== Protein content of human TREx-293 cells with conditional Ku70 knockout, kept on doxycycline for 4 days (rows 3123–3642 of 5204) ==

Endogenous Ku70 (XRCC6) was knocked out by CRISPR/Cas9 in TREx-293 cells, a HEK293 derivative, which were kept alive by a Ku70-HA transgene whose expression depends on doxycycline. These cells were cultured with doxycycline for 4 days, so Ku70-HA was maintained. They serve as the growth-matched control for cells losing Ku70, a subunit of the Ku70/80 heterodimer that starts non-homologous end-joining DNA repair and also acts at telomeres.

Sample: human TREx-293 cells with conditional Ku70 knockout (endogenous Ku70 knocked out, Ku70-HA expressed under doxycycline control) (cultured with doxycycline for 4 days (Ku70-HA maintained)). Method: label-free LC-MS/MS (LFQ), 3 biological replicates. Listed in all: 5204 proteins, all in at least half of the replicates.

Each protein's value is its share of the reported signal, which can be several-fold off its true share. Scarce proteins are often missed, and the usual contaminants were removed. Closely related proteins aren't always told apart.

3123. RLIG1 [Q8N999] — 20 ppm
3124. HPF1 [Q9NWY4] — 20 ppm
3125. PAXBP1 [Q9Y5B6] — 20 ppm
3126. NFKBIB [Q15653] — 20 ppm
3127. SMC6 [Q96SB8] — 20 ppm
3128. LPCAT3 [Q6P1A2] — 20 ppm
3129. RRP7A [Q9Y3A4] — 20 ppm
3130. TTC13 [Q8NBP0] — 19 ppm
3131. ARIH2 [O95376] — 19 ppm
3132. HAUS4 [Q9H6D7] — 19 ppm
3133. EFHD1 [Q9BUP0] — 19 ppm
3134. DOHH [Q9BU89] — 19 ppm
3135. PIP4K2A [P48426] — 19 ppm
3136. CFAP20 [Q9Y6A4] — 19 ppm
3137. ATG7 [O95352] — 19 ppm
3138. TRIP11 [Q15643] — 19 ppm
3139. NUDT9 [Q9BW91] — 19 ppm
3140. TOR1A [O14656] — 19 ppm
3141. GRK6 [P43250] — 19 ppm
3142. ATG4B [Q9Y4P1] — 19 ppm
3143. ZCCHC8 [Q6NZY4] — 19 ppm
3144. RPE/RPEL1 [Q96AT9] — 19 ppm
3145. CCNB2 [O95067] — 19 ppm
3146. FASTKD5 [Q7L8L6] — 19 ppm
3147. SLU7 [O95391] — 19 ppm
3148. CPT2 [P23786] — 19 ppm
3149. CHMP2A [O43633] — 19 ppm
3150. MTCH1 [Q9NZJ7] — 19 ppm
3151. MED23 [Q9ULK4] — 19 ppm
3152. LLPH [Q9BRT6] — 19 ppm
3153. CAVIN1 [Q6NZI2] — 19 ppm
3154. PDXP [Q96GD0] — 19 ppm
3155. SNX4 [O95219] — 19 ppm
3156. ZMYM4 [Q5VZL5] — 19 ppm
3157. CHRAC1 [Q9NRG0] — 19 ppm
3158. WASF2 [Q9Y6W5] — 19 ppm
3159. UBAC2 [Q8NBM4] — 19 ppm
3160. NDUFC2/NDUFC2-KCTD14 [O95298] — 19 ppm
3161. ELOA [Q14241] — 19 ppm
3162. PVR [P15151] — 19 ppm
3163. NRM [Q8IXM6] — 19 ppm
3164. RRAGA/RRAGB [Q7L523] — 19 ppm
3165. HSPA12A [O43301] — 19 ppm
3166. PCLAF [Q15004] — 19 ppm
3167. TERF2 [Q15554] — 19 ppm
3168. LRRFIP1 [Q32MZ4] — 19 ppm
3169. PDHX [O00330] — 19 ppm
3170. TYSND1 [Q2T9J0] — 19 ppm
3171. COMMD2 [Q86X83] — 19 ppm
3172. FXN [Q16595] — 19 ppm
3173. INTS1 [Q8N201] — 19 ppm
3174. ARMC8 [Q8IUR7] — 19 ppm
3175. RAB34 [Q9BZG1] — 19 ppm
3176. SUN2 [Q9UH99] — 19 ppm
3177. HELZ [P42694] — 19 ppm
3178. AGPAT1 [Q99943] — 19 ppm
3179. CCNDBP1 [O95273] — 19 ppm
3180. COCH [O43405] — 19 ppm
3181. ZNF512B [Q96KM6] — 19 ppm
3182. NRBP1 [Q9UHY1] — 19 ppm
3183. TRIM27 [P14373] — 19 ppm
3184. CERT1 [Q9Y5P4] — 19 ppm
3185. TMEM11 [P17152] — 19 ppm
3186. INCENP [Q9NQS7] — 19 ppm
3187. SCYL1 [Q96KG9] — 19 ppm
3188. NF1 [P21359] — 19 ppm
3189. PEX11B [O96011] — 19 ppm
3190. BCL2L13 [Q9BXK5] — 19 ppm
3191. VMA21 [Q3ZAQ7] — 18 ppm
3192. MRPL54 [Q6P161] — 18 ppm
3193. GOLIM4 [O00461] — 18 ppm
3194. PDLIM7 [Q9NR12] — 18 ppm
3195. AGTRAP [Q6RW13] — 18 ppm
3196. ITGAV [P06756] — 18 ppm
3197. SFXN2 [Q96NB2] — 18 ppm
3198. ACSL1 [P33121] — 18 ppm
3199. SPC24 [Q8NBT2] — 18 ppm
3200. GALM [Q96C23] — 18 ppm
3201. WIPI2 [Q9Y4P8] — 18 ppm
3202. GNE [Q9Y223] — 18 ppm
3203. MGST2 [Q99735] — 18 ppm
3204. GCDH [Q92947] — 18 ppm
3205. MINPP1 [Q9UNW1] — 18 ppm
3206. NUDT4 [Q9NZJ9] — 18 ppm
3207. NIT1 [Q86X76] — 18 ppm
3208. RBPJ [Q06330] — 18 ppm
3209. PEX5 [P50542] — 18 ppm
3210. ESPL1 [Q14674] — 18 ppm
3211. SIRT2 [Q8IXJ6] — 18 ppm
3212. PPP2R5C [Q13362] — 18 ppm
3213. PODXL [O00592] — 18 ppm
3214. NCBP2 [P52298] — 18 ppm
3215. CIT [O14578] — 18 ppm
3216. NFATC2IP [Q8NCF5] — 18 ppm
3217. OBSL1 [O75147] — 18 ppm
3218. MARCKSL1 [P49006] — 18 ppm
3219. DNMT3A [Q9Y6K1] — 18 ppm
3220. TMEM209 [Q96SK2] — 18 ppm
3221. RRP36 [Q96EU6] — 18 ppm
3222. USP28 [Q96RU2] — 18 ppm
3223. VPS28 [Q9UK41] — 18 ppm
3224. MRPL2 [Q5T653] — 18 ppm
3225. ZNHIT6 [Q9NWK9] — 18 ppm
3226. FAM177A1 [Q8N128] — 18 ppm
3227. LMAN2L [Q9H0V9] — 18 ppm
3228. RABGAP1 [Q9Y3P9] — 18 ppm
3229. CKS2 [P33552] — 18 ppm
3230. GNG12 [Q9UBI6] — 18 ppm
3231. CHMP7 [Q8WUX9] — 18 ppm
3232. SELENOH [Q8IZQ5] — 18 ppm
3233. GEMIN7 [Q9H840] — 18 ppm
3234. TTC9C [Q8N5M4] — 18 ppm
3235. MRPS24 [Q96EL2] — 18 ppm
3236. CRBN [Q96SW2] — 18 ppm
3237. AFG2B [Q9BVQ7] — 18 ppm
3238. NDUFA6 [P56556] — 18 ppm
3239. MRPL58 [Q14197] — 18 ppm
3240. MT-ND5 [P03915] — 18 ppm
3241. ABHD12 [Q8N2K0] — 18 ppm
3242. DERL1 [Q9BUN8] — 18 ppm
3243. EDRF1 [Q3B7T1] — 18 ppm
3244. LZTFL1 [Q9NQ48] — 17 ppm
3245. PRKG1 [Q13976] — 17 ppm
3246. RBBP6 [Q7Z6E9] — 17 ppm
3247. CA8 [P35219] — 17 ppm
3248. TRIR [Q9BQ61] — 17 ppm
3249. ZNF711 [Q9Y462] — 17 ppm
3250. TAF10 [Q12962] — 17 ppm
3251. HDGFL3 [Q9Y3E1] — 17 ppm
3252. MTMR6 [Q9Y217] — 17 ppm
3253. OXR1 [Q8N573] — 17 ppm
3254. CHUK [O15111] — 17 ppm
3255. UFSP2 [Q9NUQ7] — 17 ppm
3256. RPL36AL [Q969Q0] — 17 ppm
3257. YTHDC1 [Q96MU7] — 17 ppm
3258. COX7A2L [O14548] — 17 ppm
3259. GAA [P10253] — 17 ppm
3260. DCAKD [Q8WVC6] — 17 ppm
3261. STX18 [Q9P2W9] — 17 ppm
3262. CD47 [Q08722] — 17 ppm
3263. MEMO1 [Q9Y316] — 17 ppm
3264. XXYLT1 [Q8NBI6] — 17 ppm
3265. ARHGAP35 [Q9NRY4] — 17 ppm
3266. CEP43 [O95684] — 17 ppm
3267. TARBP2 [Q15633] — 17 ppm
3268. MAP2K7 [O14733] — 17 ppm
3269. UNC119B [A6NIH7] — 17 ppm
3270. SLC7A5 [Q01650] — 17 ppm
3271. SORT1 [Q99523] — 17 ppm
3272. PTDSS1 [P48651] — 17 ppm
3273. PALLD [Q8WX93] — 17 ppm
3274. URI1 [O94763] — 17 ppm
3275. ABCB7 [O75027] — 17 ppm
3276. DBR1 [Q9UK59] — 17 ppm
3277. FIBP [O43427] — 17 ppm
3278. SORBS3 [O60504] — 17 ppm
3279. ANAPC2 [Q9UJX6] — 17 ppm
3280. EIF4E2 [O60573] — 17 ppm
3281. ENTR1 [Q96C92] — 17 ppm
3282. MRPS18A [Q9NVS2] — 17 ppm
3283. CST3 [P01034] — 17 ppm
3284. TIMM9 [Q9Y5J7] — 17 ppm
3285. UQCC4 [Q4G0I0] — 17 ppm
3286. TTF2 [Q9UNY4] — 17 ppm
3287. PDZD11 [Q5EBL8] — 17 ppm
3288. DPH1 [Q9BZG8] — 17 ppm
3289. DCK [P27707] — 17 ppm
3290. SDF2L1 [Q9HCN8] — 17 ppm
3291. KRTCAP2 [Q8N6L1] — 17 ppm
3292. ATP2B4 [P23634] — 17 ppm
3293. ZMYM3 [Q14202] — 17 ppm
3294. PIK3R1 [P27986] — 17 ppm
3295. CLCC1 [Q96S66] — 17 ppm
3296. CASP8 [Q14790] — 17 ppm
3297. GPR89B/GPR89A [P0CG08] — 17 ppm
3298. PDK3 [Q15120] — 17 ppm
3299. ATG9A [Q7Z3C6] — 17 ppm
3300. CASP7 [P55210] — 17 ppm
3301. COG1 [Q8WTW3] — 17 ppm
3302. RETREG3 [Q86VR2] — 17 ppm
3303. CYB5R4 [Q7L1T6] — 17 ppm
3304. SUPT20H [Q8NEM7] — 17 ppm
3305. SETDB1 [Q15047] — 17 ppm
3306. ARMH3 [Q5T2E6] — 17 ppm
3307. CCDC134 [Q9H6E4] — 17 ppm
3308. BLOC1S1 [P78537] — 17 ppm
3309. RPF1 [Q9H9Y2] — 17 ppm
3310. ITGA5 [P08648] — 17 ppm
3311. WLS [Q5T9L3] — 17 ppm
3312. HS1BP3 [Q53T59] — 17 ppm
3313. NECAP1 [Q8NC96] — 16 ppm
3314. TBCEL [Q5QJ74] — 16 ppm
3315. GNAI1 [P63096] — 16 ppm
3316. NKAP [Q8N5F7] — 16 ppm
3317. CUTC [Q9NTM9] — 16 ppm
3318. SLC19A1 [P41440] — 16 ppm
3319. ELAVL2/ELAVL4 [Q12926] — 16 ppm
3320. YTHDF3 [Q7Z739] — 16 ppm
3321. HTRA2 [O43464] — 16 ppm
3322. TMF1 [P82094] — 16 ppm
3323. SMC5 [Q8IY18] — 16 ppm
3324. SLC35B2 [Q8TB61] — 16 ppm
3325. ACBD7 [Q8N6N7] — 16 ppm
3326. OTUD6B [Q8N6M0] — 16 ppm
3327. TPD52L1 [Q16890] — 16 ppm
3328. SP1 [P08047] — 16 ppm
3329. ZWINT [O95229] — 16 ppm
3330. CTSA [P10619] — 16 ppm
3331. TMEM263 [Q8WUH6] — 16 ppm
3332. MSI1 [O43347] — 16 ppm
3333. PPM1A [P35813] — 16 ppm
3334. USP34 [Q70CQ2] — 16 ppm
3335. ZNF346 [Q9UL40] — 16 ppm
3336. DCP1B [Q8IZD4] — 16 ppm
3337. CIAO2B [Q9Y3D0] — 16 ppm
3338. POP4 [O95707] — 16 ppm
3339. PBX2 [P40425] — 16 ppm
3340. CTCF [P49711] — 16 ppm
3341. NOP9 [Q86U38] — 16 ppm
3342. RPP25L [Q8N5L8] — 16 ppm
3343. EP300 [Q09472] — 16 ppm
3344. PURB [Q96QR8] — 16 ppm
3345. CCNA2 [P20248] — 16 ppm
3346. FAM91A1 [Q658Y4] — 16 ppm
3347. NUSAP1 [Q9BXS6] — 16 ppm
3348. PI4KA [P42356] — 16 ppm
3349. ADD2 [P35612] — 16 ppm
3350. GYG1 [P46976] — 16 ppm
3351. TRMT11 [Q7Z4G4] — 16 ppm
3352. GID8 [Q9NWU2] — 16 ppm
3353. MCL1 [Q07820] — 16 ppm
3354. CEP55 [Q53EZ4] — 16 ppm
3355. GPAA1 [O43292] — 16 ppm
3356. NFYC [Q13952] — 16 ppm
3357. DCTN5 [Q9BTE1] — 16 ppm
3358. MLF2 [Q15773] — 16 ppm
3359. GK/GK3 [P32189] — 16 ppm
3360. CCDC51 [Q96ER9] — 16 ppm
3361. GALNT7 [Q86SF2] — 16 ppm
3362. UQCC3 [Q6UW78] — 16 ppm
3363. SUCLG2 [Q96I99] — 16 ppm
3364. NOM1 [Q5C9Z4] — 16 ppm
3365. MAP2K3 [P46734] — 16 ppm
3366. RHOT1 [Q8IXI2] — 16 ppm
3367. CETN2 [P41208] — 16 ppm
3368. ZMYND8 [Q9ULU4] — 16 ppm
3369. ANKRD52 [Q8NB46] — 16 ppm
3370. DLG1 [Q12959] — 16 ppm
3371. CTDSPL2 [Q05D32] — 16 ppm
3372. HIF1AN [Q9NWT6] — 16 ppm
3373. MAP3K7 [O43318] — 16 ppm
3374. COX5B [P10606] — 16 ppm
3375. SVIL [O95425] — 16 ppm
3376. UBE4B [O95155] — 16 ppm
3377. CHAC2 [Q8WUX2] — 16 ppm
3378. MED27 [Q6P2C8] — 16 ppm
3379. MRPL52 [Q86TS9] — 15 ppm
3380. USP36 [Q9P275] — 15 ppm
3381. TSC22D4 [Q9Y3Q8] — 15 ppm
3382. KNSTRN [Q9Y448] — 15 ppm
3383. METTL2B/METTL2A [Q6P1Q9] — 15 ppm
3384. CLU [P10909] — 15 ppm
3385. PRAF2 [O60831] — 15 ppm
3386. HAUS1 [Q96CS2] — 15 ppm
3387. RIDA [P52758] — 15 ppm
3388. RUFY1 [Q96T51] — 15 ppm
3389. UBE2Z [Q9H832] — 15 ppm
3390. ZEB1 [P37275] — 15 ppm
3391. STXBP2 [Q15833] — 15 ppm
3392. NCBP3 [Q53F19] — 15 ppm
3393. PSME4 [Q14997] — 15 ppm
3394. SLAIN1 [Q8ND83] — 15 ppm
3395. VPS33A [Q96AX1] — 15 ppm
3396. CHMP3 [Q9Y3E7] — 15 ppm
3397. ANK2 [Q01484] — 15 ppm
3398. CDCA2 [Q69YH5] — 15 ppm
3399. ABR [Q12979] — 15 ppm
3400. SCCPDH [Q8NBX0] — 15 ppm
3401. BCL10 [O95999] — 15 ppm
3402. COG2 [Q14746] — 15 ppm
3403. WASH3P/WASH2P [C4AMC7] — 15 ppm
3404. EML1 [O00423] — 15 ppm
3405. RRP8 [O43159] — 15 ppm
3406. SIRT5 [Q9NXA8] — 15 ppm
3407. FAIM [Q9NVQ4] — 15 ppm
3408. TFAP2A [P05549] — 15 ppm
3409. RAD51C [O43502] — 15 ppm
3410. TMEM259 [Q4ZIN3] — 15 ppm
3411. MED29 [Q9NX70] — 15 ppm
3412. GTPBP10 [A4D1E9] — 15 ppm
3413. SUGP1 [Q8IWZ8] — 15 ppm
3414. BICD2 [Q8TD16] — 15 ppm
3415. PHF3 [Q92576] — 15 ppm
3416. TRMT2A [Q8IZ69] — 15 ppm
3417. MRPS21 [P82921] — 15 ppm
3418. TOM1L1 [O75674] — 15 ppm
3419. GPD1L [Q8N335] — 15 ppm
3420. MLH1 [P40692] — 15 ppm
3421. PBDC1 [Q9BVG4] — 15 ppm
3422. PHKG2 [P15735] — 15 ppm
3423. CHEK1 [O14757] — 15 ppm
3424. WDR33 [Q9C0J8] — 15 ppm
3425. VKORC1L1 [Q8N0U8] — 15 ppm
3426. MIEN1 [Q9BRT3] — 15 ppm
3427. GNA13 [Q14344] — 15 ppm
3428. CD9 [P21926] — 15 ppm
3429. DBI [P07108] — 15 ppm
3430. MRFAP1 [Q9Y605] — 15 ppm
3431. ANKHD1 [Q8IWZ3] — 15 ppm
3432. F11R [Q9Y624] — 15 ppm
3433. SSNA1 [O43805] — 15 ppm
3434. VPS53 [Q5VIR6] — 15 ppm
3435. TCF20 [Q9UGU0] — 15 ppm
3436. GAN [Q9H2C0] — 15 ppm
3437. WRN [Q14191] — 15 ppm
3438. ARFGAP3 [Q9NP61] — 15 ppm
3439. HOOK3 [Q86VS8] — 15 ppm
3440. ZWILCH [Q9H900] — 15 ppm
3441. NPC1 [O15118] — 15 ppm
3442. WASL [O00401] — 15 ppm
3443. RWDD4 [Q6NW29] — 15 ppm
3444. AKAP9 [Q99996] — 15 ppm
3445. NUB1 [Q9Y5A7] — 15 ppm
3446. ISCA1 [Q9BUE6] — 15 ppm
3447. KNL1 [Q8NG31] — 15 ppm
3448. DPY19L1 [Q2PZI1] — 15 ppm
3449. CTNNA2 [P26232] — 15 ppm
3450. TOLLIP [Q9H0E2] — 15 ppm
3451. RP2 [O75695] — 15 ppm
3452. ITSN1 [Q15811] — 15 ppm
3453. GOSR1 [O95249] — 15 ppm
3454. SLC38A1 [Q9H2H9] — 15 ppm
3455. TRMT5 [Q32P41] — 15 ppm
3456. BCOR [Q6W2J9] — 15 ppm
3457. SHKBP1 [Q8TBC3] — 15 ppm
3458. ALG6 [Q9Y672] — 15 ppm
3459. PPM1F [P49593] — 15 ppm
3460. NDUFB4 [O95168] — 15 ppm
3461. RAB12 [Q6IQ22] — 15 ppm
3462. NDUFB6 [O95139] — 15 ppm
3463. COG5 [Q9UP83] — 15 ppm
3464. GPX8 [Q8TED1] — 15 ppm
3465. CTPS2 [Q9NRF8] — 15 ppm
3466. FKBP15 [Q5T1M5] — 15 ppm
3467. RAPH1 [Q70E73] — 15 ppm
3468. DENR [O43583] — 15 ppm
3469. GDPD1 [Q8N9F7] — 15 ppm
3470. LIPA [P38571] — 14 ppm
3471. TIMM21 [Q9BVV7] — 14 ppm
3472. TEX264 [Q9Y6I9] — 14 ppm
3473. SYNJ1 [O43426] — 14 ppm
3474. SMAD3 [P84022] — 14 ppm
3475. RNF214 [Q8ND24] — 14 ppm
3476. MGST3 [O14880] — 14 ppm
3477. PDCD2 [Q16342] — 14 ppm
3478. POLB [P06746] — 14 ppm
3479. UBE4A [Q14139] — 14 ppm
3480. METTL16 [Q86W50] — 14 ppm
3481. RPL22L1 [Q6P5R6] — 14 ppm
3482. SHOC2 [Q9UQ13] — 14 ppm
3483. GSTZ1 [O43708] — 14 ppm
3484. TK1 [P04183] — 14 ppm
3485. JUN [P05412] — 14 ppm
3486. ATOX1 [O00244] — 14 ppm
3487. PEX3 [P56589] — 14 ppm
3488. DHRS4 [Q9BTZ2] — 14 ppm
3489. MIS18A [Q9NYP9] — 14 ppm
3490. PCIF1 [Q9H4Z3] — 14 ppm
3491. ZC3H7B [Q9UGR2] — 14 ppm
3492. NSUN5 [Q96P11] — 14 ppm
3493. SLC33A1 [O00400] — 14 ppm
3494. COG8 [Q96MW5] — 14 ppm
3495. POLD3 [Q15054] — 14 ppm
3496. WIPF2 [Q8TF74] — 14 ppm
3497. CWC22 [Q9HCG8] — 14 ppm
3498. MED15 [Q96RN5] — 14 ppm
3499. KDM2A [Q9Y2K7] — 14 ppm
3500. MGA [Q8IWI9] — 14 ppm
3501. KLHDC4 [Q8TBB5] — 14 ppm
3502. KPNA1 [P52294] — 14 ppm
3503. LRRK1 [Q38SD2] — 14 ppm
3504. ZNG1A/ZNG1B/ZNG1E/… [Q9BRT8] — 14 ppm
3505. PARP4 [Q9UKK3] — 14 ppm
3506. DHODH [Q02127] — 14 ppm
3507. AIF1L [Q9BQI0] — 14 ppm
3508. HLTF [Q14527] — 14 ppm
3509. SNAPC4 [Q5SXM2] — 14 ppm
3510. ZNF629 [Q9UEG4] — 14 ppm
3511. RBM38/RBM24 [Q9H0Z9] — 14 ppm
3512. RRAS2/RRAS [P62070] — 14 ppm
3513. EXOC3 [O60645] — 14 ppm
3514. SLC1A3 [P43003] — 14 ppm
3515. FAHD2A/FAHD2B [Q96GK7] — 14 ppm
3516. MPHOSPH6 [Q99547] — 14 ppm
3517. SETD1A [O15047] — 14 ppm
3518. ENPP1 [P22413] — 14 ppm
3519. RMDN1 [Q96DB5] — 14 ppm
3520. SYF2 [O95926] — 14 ppm
3521. THNSL1 [Q8IYQ7] — 14 ppm
3522. ANAPC4 [Q9UJX5] — 14 ppm
3523. DENND4C [Q5VZ89] — 14 ppm
3524. PPIG [Q13427] — 14 ppm
3525. TXNRD2 [Q9NNW7] — 14 ppm
3526. TOMM6 [Q96B49] — 14 ppm
3527. PRPF39 [Q86UA1] — 14 ppm
3528. ZZEF1 [O43149] — 14 ppm
3529. ANKS1A [Q92625] — 14 ppm
3530. DPH5 [Q9H2P9] — 14 ppm
3531. ACYP1 [P07311] — 14 ppm
3532. THEM6 [Q8WUY1] — 14 ppm
3533. MRPL23 [Q16540] — 14 ppm
3534. MOB4 [Q9Y3A3] — 14 ppm
3535. XRN1 [Q8IZH2] — 14 ppm
3536. ZYG11B [Q9C0D3] — 14 ppm
3537. GAK [O14976] — 14 ppm
3538. PPP1R2/PPP1R2B [P41236] — 14 ppm
3539. CDC34 [P49427] — 14 ppm
3540. GLB1 [P16278] — 14 ppm
3541. SCAF11 [Q99590] — 14 ppm
3542. LXN [Q9BS40] — 14 ppm
3543. ISOC2 [Q96AB3] — 14 ppm
3544. RBM33 [Q96EV2] — 14 ppm
3545. HECTD3 [Q5T447] — 14 ppm
3546. POLR2K [P53803] — 14 ppm
3547. MCM3AP [O60318] — 14 ppm
3548. TMEM201 [Q5SNT2] — 14 ppm
3549. DNAAF10 [Q96MX6] — 14 ppm
3550. RIOX2 [Q8IUF8] — 14 ppm
3551. MINDY3 [Q9H8M7] — 14 ppm
3552. USP48 [Q86UV5] — 13 ppm
3553. DHX33 [Q9H6R0] — 13 ppm
3554. GLTP [Q9NZD2] — 13 ppm
3555. HIP1R [O75146] — 13 ppm
3556. MGMT [P16455] — 13 ppm
3557. HLA-B [P01889] — 13 ppm
3558. A2ML1 [A8K2U0] — 13 ppm
3559. DDX31 [Q9H8H2] — 13 ppm
3560. SYNGR1 [O43759] — 13 ppm
3561. GINS1 [Q14691] — 13 ppm
3562. TDRD3 [Q9H7E2] — 13 ppm
3563. ADGRE5 [P48960] — 13 ppm
3564. PPP4R1 [Q8TF05] — 13 ppm
3565. CENPE [Q02224] — 13 ppm
3566. IAH1 [Q2TAA2] — 13 ppm
3567. CNOT6 [Q9ULM6] — 13 ppm
3568. TKFC [Q3LXA3] — 13 ppm
3569. GTF3C2 [Q8WUA4] — 13 ppm
3570. MEAF6 [Q9HAF1] — 13 ppm
3571. IFT27 [Q9BW83] — 13 ppm
3572. ETNK1 [Q9HBU6] — 13 ppm
3573. BCL7A [Q4VC05] — 13 ppm
3574. XRCC4 [Q13426] — 13 ppm
3575. MTMR9 [Q96QG7] — 13 ppm
3576. FOCAD [Q5VW36] — 13 ppm
3577. RTF2 [Q9BY42] — 13 ppm
3578. MECP2 [P51608] — 13 ppm
3579. DLG3 [Q92796] — 13 ppm
3580. SOAT1 [P35610] — 13 ppm
3581. GOLGA2 [Q08379] — 13 ppm
3582. MRM3 [Q9HC36] — 13 ppm
3583. KLHL15 [Q96M94] — 13 ppm
3584. SDSL [Q96GA7] — 13 ppm
3585. AURKA [O14965] — 13 ppm
3586. LCMT1 [Q9UIC8] — 13 ppm
3587. NFYA [P23511] — 13 ppm
3588. SPOUT1 [Q5T280] — 13 ppm
3589. STAM2 [O75886] — 13 ppm
3590. SPAG7 [O75391] — 13 ppm
3591. MNX1 [P50219] — 13 ppm
3592. SEC62 [Q99442] — 13 ppm
3593. AGTPBP1 [Q9UPW5] — 13 ppm
3594. P3H3 [Q8IVL6] — 13 ppm
3595. IVNS1ABP [Q9Y6Y0] — 13 ppm
3596. RWDD2B [P57060] — 13 ppm
3597. SLC25A12 [O75746] — 13 ppm
3598. MED4 [Q9NPJ6] — 13 ppm
3599. INTS4 [Q96HW7] — 13 ppm
3600. RBP1 [P09455] — 13 ppm
3601. SPIN1 [Q9Y657] — 13 ppm
3602. GCHFR [P30047] — 13 ppm
3603. ECSIT [Q9BQ95] — 13 ppm
3604. NDUFA7 [O95182] — 13 ppm
3605. HSD17B11 [Q8NBQ5] — 13 ppm
3606. CIZ1 [Q9ULV3] — 13 ppm
3607. TDRKH [Q9Y2W6] — 13 ppm
3608. SRP19 [P09132] — 13 ppm
3609. GRK2 [P25098] — 13 ppm
3610. RABAC1 [Q9UI14] — 13 ppm
3611. PPIL2 [Q13356] — 13 ppm
3612. FADD [Q13158] — 13 ppm
3613. CASP2 [P42575] — 13 ppm
3614. RAB4B [P61018] — 13 ppm
3615. SCIN [Q9Y6U3] — 13 ppm
3616. EGLN1 [Q9GZT9] — 13 ppm
3617. ABRAXAS2 [Q15018] — 13 ppm
3618. MBOAT7 [Q96N66] — 13 ppm
3619. ARHGAP8 [P85298] — 13 ppm
3620. GOLM2 [Q6P4E1] — 13 ppm
3621. EIF1AD [Q8N9N8] — 13 ppm
3622. GMNN [O75496] — 13 ppm
3623. GTF2H2C/GTF2H2 [Q6P1K8] — 13 ppm
3624. TTC27 [Q6P3X3] — 13 ppm
3625. ERI1 [Q8IV48] — 13 ppm
3626. DDHD2 [O94830] — 13 ppm
3627. RALGAPA1 [Q6GYQ0] — 13 ppm
3628. EHMT1 [Q9H9B1] — 13 ppm
3629. ERCC3 [P19447] — 13 ppm
3630. PRR14L [Q5THK1] — 13 ppm
3631. ARAF [P10398] — 13 ppm
3632. SURF2 [Q15527] — 13 ppm
3633. TMEM87A [Q8NBN3] — 13 ppm
3634. LMCD1 [Q9NZU5] — 13 ppm
3635. FAM241B [Q96D05] — 12 ppm
3636. HAUS3 [Q68CZ6] — 12 ppm
3637. FIGNL1 [Q6PIW4] — 12 ppm
3638. NFKB1 [P19838] — 12 ppm
3639. RBM27 [Q9P2N5] — 12 ppm
3640. EP400 [Q96L91] — 12 ppm
3641. C1orf122 [Q6ZSJ8] — 12 ppm
3642. AKT1 [P31749] — 12 ppm